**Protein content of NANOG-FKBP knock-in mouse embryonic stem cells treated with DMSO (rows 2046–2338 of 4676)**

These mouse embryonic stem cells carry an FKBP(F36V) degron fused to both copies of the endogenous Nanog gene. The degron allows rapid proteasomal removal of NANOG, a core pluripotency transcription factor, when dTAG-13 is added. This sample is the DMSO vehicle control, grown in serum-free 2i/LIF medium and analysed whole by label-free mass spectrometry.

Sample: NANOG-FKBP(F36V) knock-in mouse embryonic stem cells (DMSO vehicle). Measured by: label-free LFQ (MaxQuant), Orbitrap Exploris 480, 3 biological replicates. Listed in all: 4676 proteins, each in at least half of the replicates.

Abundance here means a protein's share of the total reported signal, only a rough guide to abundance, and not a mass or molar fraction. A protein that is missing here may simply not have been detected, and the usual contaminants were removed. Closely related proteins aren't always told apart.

| gene | protein name | amount (ppm) | found in |
| --- | --- | --- | --- |
| Pals2 | Protein PALS2 | 67 | 3/3 |
| Nacc1 | Nucleus accumbens-associated protein 1 | 67 | 3/3 |
| Sympk | Symplekin | 67 | 3/3 |
| Smg6 | Telomerase-binding protein EST1A | 67 | 3/3 |
| Denr | Density-regulated protein | 67 | 3/3 |
| Rcl1 | RNA 3'-terminal phosphate cyclase-like protein | 67 | 3/3 |
| Knop1 | Lysine-rich nucleolar protein 1 | 67 | 3/3 |
| Fbp2 | Fructose-1,6-bisphosphatase isozyme 2 | 67 | 2/3 |
| Ube4b | Ubiquitin conjugation factor E4 B | 67 | 3/3 |
| Tet2 | Methylcytosine dioxygenase TET2 | 67 | 3/3 |
| Pbrm1 | Protein polybromo-1 | 67 | 3/3 |
| Eppk1 | Epiplakin | 67 | 3/3 |
| Yy1 | Transcriptional repressor protein YY1 | 67 | 3/3 |
| Dhcr7 | 7-dehydrocholesterol reductase | 67 | 3/3 |
| Ero1a | ERO1-like protein alpha | 67 | 3/3 |
| Adk | Adenosine kinase | 66 | 3/3 |
| Ddx47 | Probable ATP-dependent RNA helicase DDX47 | 66 | 3/3 |
| Lamp2 | Lysosome-associated membrane glycoprotein 2 | 66 | 3/3 |
| Atp2b1 | Plasma membrane calcium-transporting ATPase 1 | 66 | 3/3 |
| Rprd1b | Regulation of nuclear pre-mRNA domain-containing protein 1B | 66 | 3/3 |
| Zdbf2 | DBF4-type zinc finger-containing protein 2 homolog | 66 | 3/3 |
| Terf1 | Telomeric repeat-binding factor 1 | 66 | 3/3 |
| Pcm1 | Pericentriolar material 1 protein | 66 | 3/3 |
| Nemf | Ribosome quality control complex subunit NEMF | 66 | 3/3 |
| Creld2 | Protein disulfide isomerase Creld2 | 66 | 3/3 |
| Oxct1 | Succinyl-CoA:3-ketoacid coenzyme A transferase 1, mitochondrial | 66 | 3/3 |
| Golga4 | Golgin subfamily A member 4 | 66 | 3/3 |
| Ndc1 | Nucleoporin NDC1 | 66 | 3/3 |
| Plscr1 | Phospholipid scramblase 1 | 66 | 3/3 |
| Nudt9 | ADP-ribose pyrophosphatase, mitochondrial | 66 | 3/3 |
| Add1 | Alpha-adducin | 66 | 3/3 |
| Scp2 | Sterol carrier protein 2 | 66 | 3/3 |
| Wdr74 | WD repeat-containing protein 74 | 66 | 3/3 |
| Cnot10 | CCR4-NOT transcription complex subunit 10 | 66 | 3/3 |
| Ankmy2 | Ankyrin repeat and MYND domain-containing protein 2 | 65 | 3/3 |
| Rbm34 | RNA-binding protein 34 | 65 | 3/3 |
| Slc7a3 | Cationic amino acid transporter 3 | 65 | 3/3 |
| Tubg1/Tubg2 | Tubulin gamma-1 chain | 65 | 3/3 |
| Slc29a1 | Equilibrative nucleoside transporter 1 | 65 | 3/3 |
| Ppp1r8 | Nuclear inhibitor of protein phosphatase 1 | 65 | 3/3 |
| Uck2 | Uridine-cytidine kinase 2 | 65 | 3/3 |
| Arfgap1 | ADP-ribosylation factor GTPase-activating protein 1 | 65 | 3/3 |
| Parg | Poly(ADP-ribose) glycohydrolase | 65 | 3/3 |
| Myo1c | Unconventional myosin-Ic | 65 | 3/3 |
| Pgrmc2 | Membrane-associated progesterone receptor component 2 | 65 | 3/3 |
| Fsaf1 | 40S small subunit processome assembly factor 1 | 65 | 3/3 |
| Ndufs8 | NADH dehydrogenase [ubiquinone] iron-sulfur protein 8, mitochondrial | 65 | 3/3 |
| Zc3h4 | Zinc finger CCCH domain-containing protein 4 | 65 | 3/3 |
| Mrps24 | Small ribosomal subunit protein uS3m | 65 | 3/3 |
| Bola1 | BolA-like protein 1 | 65 | 3/3 |
| Phax | Phosphorylated adapter RNA export protein | 65 | 3/3 |
| Pcid2 | PCI domain-containing protein 2 | 65 | 3/3 |
| Ap3d1 | AP-3 complex subunit delta-1 | 65 | 3/3 |
| Pdlim5 | PDZ and LIM domain protein 5 | 65 | 3/3 |
| Ccdc6 | Coiled-coil domain-containing protein 6 | 65 | 3/3 |
| Rbm7 | RNA-binding protein 7 | 65 | 3/3 |
| Thoc7 | THO complex subunit 7 homolog | 65 | 3/3 |
| Ebp | 3-beta-hydroxysteroid-Delta(8),Delta(7)-isomerase | 65 | 3/3 |
| Ndufb11 | NADH dehydrogenase [ubiquinone] 1 beta subcomplex subunit 11, mitochondrial | 64 | 2/3 |
| Ints1 | Integrator complex subunit 1 | 64 | 3/3 |
| Txndc9 | Thioredoxin domain-containing protein 9 | 64 | 3/3 |
| Fntb | Protein farnesyltransferase subunit beta | 64 | 3/3 |
| Ncoa5 | Nuclear receptor coactivator 5 | 64 | 3/3 |
| Rbm15 | RNA-binding protein 15 | 64 | 3/3 |
| Ccz1 | Vacuolar fusion protein CCZ1 homolog | 64 | 3/3 |
| Mpp7 | MAGUK p55 subfamily member 7 | 64 | 3/3 |
| Ndufb3 | NADH dehydrogenase [ubiquinone] 1 beta subcomplex subunit 3 | 64 | 3/3 |
| Marchf5 | E3 ubiquitin-protein ligase MARCHF5 | 64 | 3/3 |
| Ublcp1 | Ubiquitin-like domain-containing CTD phosphatase 1 | 64 | 3/3 |
| Ndufb4 | NADH dehydrogenase [ubiquinone] 1 beta subcomplex subunit 4 | 64 | 3/3 |
| Ubr3 | E3 ubiquitin-protein ligase UBR3 | 64 | 3/3 |
| Isy1 | Pre-mRNA-splicing factor ISY1 homolog | 64 | 3/3 |
| Wnk1 | Serine/threonine-protein kinase WNK1 | 64 | 3/3 |
| Maoa | Amine oxidase [flavin-containing] A | 64 | 3/3 |
| Ccnh | Cyclin-H | 64 | 3/3 |
| Hirip3 | HIRA-interacting protein 3 | 64 | 3/3 |
| Ugdh | UDP-glucose 6-dehydrogenase | 64 | 3/3 |
| Gaa | Lysosomal alpha-glucosidase | 64 | 3/3 |
| Hmox2 | Heme oxygenase 2 | 64 | 3/3 |
| Acsf2 | Medium-chain acyl-CoA ligase ACSF2, mitochondrial | 64 | 3/3 |
| Ndufs4 | NADH dehydrogenase [ubiquinone] iron-sulfur protein 4, mitochondrial | 64 | 3/3 |
| Sltm | SAFB-like transcription modulator | 64 | 3/3 |
| Aldh1l1 | Cytosolic 10-formyltetrahydrofolate dehydrogenase | 64 | 3/3 |
| Utf1 | Undifferentiated embryonic cell transcription factor 1 | 64 | 3/3 |
| Atp6v0d1 | V-type proton ATPase subunit d 1 | 63 | 3/3 |
| Seh1l | Nucleoporin SEH1 | 63 | 3/3 |
| Sars2 | Serine--tRNA ligase, mitochondrial | 63 | 3/3 |
| Snx1 | Sorting nexin-1 | 63 | 3/3 |
| Polr2l | DNA-directed RNA polymerases I, II, and III subunit RPABC5 | 63 | 2/3 |
| Znf428 | Zinc finger protein 428 | 63 | 3/3 |
| Zmym4 | Zinc finger MYM-type protein 4 | 63 | 3/3 |
| Sec11a | Signal peptidase complex catalytic subunit SEC11A | 63 | 3/3 |
| Polr1c | DNA-directed RNA polymerases I and III subunit RPAC1 | 63 | 3/3 |
| Uchl1 | Ubiquitin carboxyl-terminal hydrolase isozyme L1 | 63 | 3/3 |
| Rnpep | Aminopeptidase B | 63 | 3/3 |
| Fkbp8 | Peptidyl-prolyl cis-trans isomerase FKBP8 | 63 | 3/3 |
| Selenoh | Selenoprotein H | 63 | 3/3 |
| Stxbp2 | Syntaxin-binding protein 2 | 63 | 3/3 |
| Tmco1 | Calcium load-activated calcium channel | 63 | 3/3 |
| Cpsf1 | Cleavage and polyadenylation specificity factor subunit 1 | 63 | 3/3 |
| Tasor | Protein TASOR | 63 | 3/3 |
| Mpst | 3-mercaptopyruvate sulfurtransferase | 63 | 3/3 |
| Rfc1 | Replication factor C subunit 1 | 63 | 3/3 |
| Polr1g | DNA-directed RNA polymerase I subunit RPA34 | 62 | 3/3 |
| Dad1 | Dolichyl-diphosphooligosaccharide--protein glycosyltransferase subunit DAD1 | 62 | 3/3 |
| Efhd2 | EF-hand domain-containing protein D2 | 62 | 3/3 |
| Anln | Anillin | 62 | 3/3 |
| Ptrh2 | Peptidyl-tRNA hydrolase 2, mitochondrial | 62 | 3/3 |
| Rrp15 | RRP15-like protein | 62 | 3/3 |
| Rcn2 | Reticulocalbin-2 | 62 | 3/3 |
| Ccdc25 | Coiled-coil domain-containing protein 25 | 62 | 3/3 |
| Crkl | Crk-like protein | 62 | 3/3 |
| Mtx2 | Metaxin-2 | 62 | 3/3 |
| Gtpbp1 | GTP-binding protein 1 | 62 | 3/3 |
| Nipsnap2 | Protein NipSnap homolog 2 | 62 | 3/3 |
| Strbp | Spermatid perinuclear RNA-binding protein | 62 | 3/3 |
| Sap30 | Histone deacetylase complex subunit SAP30 | 62 | 2/3 |
| Ipo4 | Importin-4 | 62 | 3/3 |
| Rbm12 | RNA-binding protein 12 | 62 | 3/3 |
| Hdac6 | Protein deacetylase HDAC6 | 62 | 3/3 |
| Nln | Neurolysin, mitochondrial | 62 | 3/3 |
| Sirt1 | NAD-dependent protein deacetylase sirtuin-1 | 62 | 3/3 |
| Acsl1 | Long-chain-fatty-acid--CoA ligase 1 | 62 | 3/3 |
| Nif3l1 | NIF3-like protein 1 | 62 | 3/3 |
| Exosc4 | Exosome complex component RRP41 | 62 | 3/3 |
| Mccc1 | Methylcrotonoyl-CoA carboxylase subunit alpha, mitochondrial | 62 | 3/3 |
| Pttg1ip | Pituitary tumor-transforming gene 1 protein-interacting protein | 62 | 3/3 |
| Cmas | N-acylneuraminate cytidylyltransferase | 62 | 3/3 |
| Mff | Mitochondrial fission factor | 62 | 3/3 |
| Tmem41b | Transmembrane protein 41B | 62 | 3/3 |
| Pcnt | Pericentrin | 62 | 3/3 |
| Use1 | Vesicle transport protein USE1 | 61 | 3/3 |
| Mta3 | Metastasis-associated protein MTA3 | 61 | 3/3 |
| Arhgef1 | Rho guanine nucleotide exchange factor 1 | 61 | 3/3 |
| Mettl16 | RNA N(6)-adenosine-methyltransferase METTL16 | 61 | 3/3 |
| Ccdc93 | Coiled-coil domain-containing protein 93 | 61 | 3/3 |
| Ipo11 | Importin-11 | 61 | 3/3 |
| Dhcr24 | Delta(24)-sterol reductase | 61 | 3/3 |
| Nhsl3 | NHS-like protein 3 | 61 | 3/3 |
| Hibadh | 3-hydroxyisobutyrate dehydrogenase, mitochondrial | 61 | 3/3 |
| Apeh | Acylamino-acid-releasing enzyme | 61 | 3/3 |
| Erp29 | Endoplasmic reticulum resident protein 29 | 61 | 3/3 |
| Ddx54 | ATP-dependent RNA helicase DDX54 | 61 | 3/3 |
| Fam98a | Protein FAM98A | 61 | 3/3 |
| Nsd1 | Histone-lysine N-methyltransferase, H3 lysine-36 specific | 61 | 3/3 |
| Ergic1 | Endoplasmic reticulum-Golgi intermediate compartment protein 1 | 61 | 3/3 |
| Smc5 | Structural maintenance of chromosomes protein 5 | 61 | 3/3 |
| Thoc2 | THO complex subunit 2 | 61 | 3/3 |
| Usp10 | Ubiquitin carboxyl-terminal hydrolase 10 | 61 | 3/3 |
| Morf4l1 | Mortality factor 4-like protein 1 | 61 | 3/3 |
| LRWD1 | Leucine-rich repeat and WD repeat-containing protein 1 | 61 | 3/3 |
| Galnt2 | Polypeptide N-acetylgalactosaminyltransferase 2 | 61 | 3/3 |
| Slc39a7 | Zinc transporter SLC39A7 | 61 | 3/3 |
| Kif2c | Kinesin-like protein KIF2C | 61 | 3/3 |
| Ppp2r2d | Serine/threonine-protein phosphatase 2A 55 kDa regulatory subunit B delta isoform | 61 | 3/3 |
| Map2k3 | Dual specificity mitogen-activated protein kinase kinase 3 | 61 | 3/3 |
| Polr1e | DNA-directed RNA polymerase I subunit RPA49 | 61 | 3/3 |
| Sin3b | Paired amphipathic helix protein Sin3b | 61 | 3/3 |
| Ghitm | Growth hormone-inducible transmembrane protein | 61 | 3/3 |
| Brd2 | Bromodomain-containing protein 2 | 61 | 3/3 |
| Wdr82 | WD repeat-containing protein 82 | 60 | 3/3 |
| Wasl | Actin nucleation-promoting factor WASL | 60 | 3/3 |
| Faf2 | FAS-associated factor 2 | 60 | 3/3 |
| Atad1 | Outer mitochondrial transmembrane helix translocase | 60 | 3/3 |
| Cope | Coatomer subunit epsilon | 60 | 3/3 |
| Pgls | 6-phosphogluconolactonase | 60 | 3/3 |
| Enoph1 | Enolase-phosphatase E1 | 60 | 3/3 |
| Srp14 | Signal recognition particle 14 kDa protein | 60 | 3/3 |
| Nup210 | Nuclear pore membrane glycoprotein 210 | 60 | 3/3 |
| Eif1a | Eukaryotic translation initiation factor 1A | 60 | 2/3 |
| Rpap3 | RNA polymerase II-associated protein 3 | 60 | 3/3 |
| Jarid2 | Protein Jumonji | 60 | 3/3 |
| Slx9 | Ribosome biogenesis protein SLX9 homolog | 60 | 3/3 |
| Fanci | Fanconi anemia group I protein homolog | 60 | 3/3 |
| Fxr2 | RNA-binding protein FXR2 | 60 | 3/3 |
| Pmm2 | Phosphomannomutase 2 | 60 | 3/3 |
| Paf1 | RNA polymerase II-associated factor 1 homolog | 60 | 3/3 |
| Rexo4 | RNA exonuclease 4 | 60 | 3/3 |
| Ylpm1 | YLP motif-containing protein 1 | 60 | 3/3 |
| Ddx24 | ATP-dependent RNA helicase DDX24 | 60 | 3/3 |
| Abcd3 | ATP-binding cassette sub-family D member 3 | 60 | 3/3 |
| Txnip | Thioredoxin-interacting protein | 60 | 3/3 |
| Thoc1 | THO complex subunit 1 | 59 | 3/3 |
| Pdxdc1 | Pyridoxal-dependent decarboxylase domain-containing protein 1 | 59 | 3/3 |
| Fam32a | Protein FAM32A | 59 | 3/3 |
| Nsdhl | Sterol-4-alpha-carboxylate 3-dehydrogenase, decarboxylating | 59 | 3/3 |
| Tnpo2 | Transportin-2 | 59 | 3/3 |
| Washc2 | WASH complex subunit 2 | 59 | 3/3 |
| Znf593 | Zinc finger protein 593 | 59 | 3/3 |
| Krt8 | Keratin, type II cytoskeletal 8 | 59 | 2/3 |
| Abcb6 | ATP-binding cassette sub-family B member 6 | 59 | 2/3 |
| Sccpdh | Saccharopine dehydrogenase-like oxidoreductase | 59 | 3/3 |
| Srp9 | Signal recognition particle 9 kDa protein | 59 | 3/3 |
| Arpc1a | Actin-related protein 2/3 complex subunit 1A | 59 | 3/3 |
| Mrps22 | Small ribosomal subunit protein mS22 | 59 | 3/3 |
| Cenpe | Centromere-associated protein E | 59 | 3/3 |
| Rpp25 | Ribonuclease P protein subunit p25 | 59 | 3/3 |
| Crk | Adapter molecule crk | 59 | 3/3 |
| Ercc6l | DNA excision repair protein ERCC-6-like | 59 | 3/3 |
| Jpt1 | Jupiter microtubule associated homolog 1 | 59 | 3/3 |
| Ppp2r5c | Serine/threonine-protein phosphatase 2A 56 kDa regulatory subunit gamma isoform | 59 | 3/3 |
| Polr1b | DNA-directed RNA polymerase I subunit RPA2 | 58 | 3/3 |
| Urod | Uroporphyrinogen decarboxylase | 58 | 3/3 |
| Eif2ak4 | eIF-2-alpha kinase GCN2 | 58 | 3/3 |
| Psmd10 | 26S proteasome non-ATPase regulatory subunit 10 | 58 | 3/3 |
| Nol8 | Nucleolar protein 8 | 58 | 3/3 |
| Dhx30 | ATP-dependent RNA helicase DHX30 | 58 | 3/3 |
| Chmp3 | Charged multivesicular body protein 3 | 58 | 3/3 |
| Rexo2 | Oligoribonuclease, mitochondrial | 58 | 3/3 |
| Rtf1 | RNA polymerase-associated protein RTF1 homolog | 58 | 3/3 |
| Cks2 | Cyclin-dependent kinases regulatory subunit 2 | 58 | 3/3 |
| Rheb | GTP-binding protein Rheb | 58 | 3/3 |
| Imp4 | U3 small nucleolar ribonucleoprotein protein IMP4 | 58 | 3/3 |
| Ckap2 | Cytoskeleton-associated protein 2 | 58 | 3/3 |
| Mrpl27 | Large ribosomal subunit protein bL27m | 58 | 3/3 |
| Sumf2 | Inactive C-alpha-formylglycine-generating enzyme 2 | 58 | 3/3 |
| Nup188 | Nucleoporin NUP188 | 58 | 3/3 |
| Xpo7 | Exportin-7 | 58 | 3/3 |
| Scfd1 | Sec1 family domain-containing protein 1 | 58 | 3/3 |
| Dbt | Lipoamide acyltransferase component of branched-chain alpha-keto acid dehydrogenase complex, mitochondrial | 58 | 3/3 |
| Nup58 | Nucleoporin p58/p45 | 58 | 3/3 |
| Pou2f1 | POU domain, class 2, transcription factor 1 | 58 | 3/3 |
| Aldh3a2 | Aldehyde dehydrogenase family 3 member A2 | 58 | 3/3 |
| Arpc5l | Actin-related protein 2/3 complex subunit 5-like protein | 58 | 3/3 |
| Pdcl3 | Phosducin-like protein 3 | 58 | 3/3 |
| Apc | Adenomatous polyposis coli protein | 58 | 3/3 |
| Lgals3 | Galectin-3 | 58 | 3/3 |
| Dido1 | Death-inducer obliterator 1 | 58 | 3/3 |
| Dynlrb1 | Dynein light chain roadblock-type 1 | 57 | 2/3 |
| Cd2ap | CD2-associated protein | 57 | 3/3 |
| Bacc1 | BPTF-associated chromatin complex component 1 | 57 | 3/3 |
| Ap1s1 | AP-1 complex subunit sigma-1A | 57 | 3/3 |
| Prpf38b | Pre-mRNA-splicing factor 38B | 57 | 3/3 |
| Znf12 | Zinc finger protein 12 | 57 | 3/3 |
| Ykt6 | Synaptobrevin homolog YKT6 | 57 | 3/3 |
| Flii | Protein flightless-1 homolog | 57 | 3/3 |
| Pls3 | Plastin-3 | 57 | 3/3 |
| Ndufs5 | NADH dehydrogenase [ubiquinone] iron-sulfur protein 5 | 57 | 3/3 |
| Gpn1 | GPN-loop GTPase 1 | 57 | 3/3 |
| Cog5 | Conserved oligomeric Golgi complex subunit 5 | 57 | 3/3 |
| Cdc23 | Cell division cycle protein 23 homolog | 57 | 3/3 |
| Spcs3 | Signal peptidase complex subunit 3 | 57 | 2/3 |
| Zbtb44 | Zinc finger and BTB domain-containing protein 44 | 57 | 3/3 |
| Arih1 | E3 ubiquitin-protein ligase ARIH1 | 57 | 3/3 |
| Mms19 | MMS19 nucleotide excision repair protein homolog | 57 | 3/3 |
| Apool | MICOS complex subunit Mic27 | 57 | 3/3 |
| Srpra | Signal recognition particle receptor subunit alpha | 57 | 3/3 |
| Aarsd1 | Alanyl-tRNA editing protein Aarsd1 | 57 | 3/3 |
| Aacs | Acetoacetyl-CoA synthetase | 57 | 3/3 |
| Prkci | Protein kinase C iota type | 57 | 3/3 |
| Ugp2 | UTP--glucose-1-phosphate uridylyltransferase | 57 | 3/3 |
| Arhgap17 | Rho GTPase-activating protein 17 | 57 | 3/3 |
| Tmod3 | Tropomodulin-3 | 57 | 3/3 |
| Orc3 | Origin recognition complex subunit 3 | 57 | 3/3 |
| Usp15 | Ubiquitin carboxyl-terminal hydrolase 15 | 57 | 3/3 |
| Spc24 | Kinetochore protein Spc24 | 57 | 3/3 |
| Mga | MAX gene-associated protein | 57 | 3/3 |
| Mpi | Mannose-6-phosphate isomerase | 56 | 3/3 |
| Cdk9 | Cyclin-dependent kinase 9 | 56 | 3/3 |
| Tipin | TIMELESS-interacting protein | 56 | 3/3 |
| Abcb7 | Iron-sulfur clusters transporter ABCB7, mitochondrial | 56 | 3/3 |
| Napg | Gamma-soluble NSF attachment protein | 56 | 3/3 |
| Get4 | Golgi to ER traffic protein 4 homolog | 56 | 3/3 |
| Cbs | Cystathionine beta-synthase | 56 | 3/3 |
| Acsl4 | Long-chain-fatty-acid--CoA ligase 4 | 56 | 3/3 |
| Atxn2 | Ataxin-2 | 56 | 3/3 |
| Med8 | Mediator of RNA polymerase II transcription subunit 8 | 56 | 3/3 |
| Cd2bp2 | CD2 antigen cytoplasmic tail-binding protein 2 | 56 | 3/3 |
| Etv5 | ETS translocation variant 5 | 56 | 3/3 |
| Gnai3 | Guanine nucleotide-binding protein G(i) subunit alpha-3 | 56 | 3/3 |
| Zfpl1 | Zinc finger protein-like 1 | 56 | 3/3 |
| Pafah1b2 | Platelet-activating factor acetylhydrolase IB subunit alpha2 | 56 | 3/3 |
| Rbbp6 | E3 ubiquitin-protein ligase RBBP6 | 56 | 3/3 |
| Fhl3 | Four and a half LIM domains protein 3 | 56 | 3/3 |
| Znf281 | Zinc finger protein 281 | 56 | 3/3 |
| Drap1 | Dr1-associated corepressor | 56 | 3/3 |
| Dctd | Deoxycytidylate deaminase | 56 | 3/3 |
| Rab5b | Ras-related protein Rab-5B | 56 | 3/3 |
| Scaf4 | SR-related and CTD-associated factor 4 | 56 | 3/3 |
| Cpped1 | Serine/threonine-protein phosphatase CPPED1 | 55 | 3/3 |
| Dsp | Desmoplakin | 55 | 3/3 |
| Mri1 | Methylthioribose-1-phosphate isomerase | 55 | 3/3 |
| Hpf1 | Histone PARylation factor 1 | 55 | 3/3 |
| Copg2 | Coatomer subunit gamma-2 | 55 | 3/3 |
| Cwf19l1 | CWF19-like protein 1 | 55 | 3/3 |
| Hmox1 | Heme oxygenase 1 | 55 | 3/3 |
| Parp2 | Poly [ADP-ribose] polymerase 2 | 55 | 3/3 |
| Lin28a | Protein lin-28 homolog A | 55 | 3/3 |
| Zw10 | Centromere/kinetochore protein zw10 homolog | 55 | 3/3 |
| Cog4 | Conserved oligomeric Golgi complex subunit 4 | 55 | 3/3 |
| Szt2 | KICSTOR complex protein SZT2 | 55 | 3/3 |
| Pgrmc1 | Membrane-associated progesterone receptor component 1 | 55 | 3/3 |
| Gab1 | GRB2-associated-binding protein 1 | 55 | 3/3 |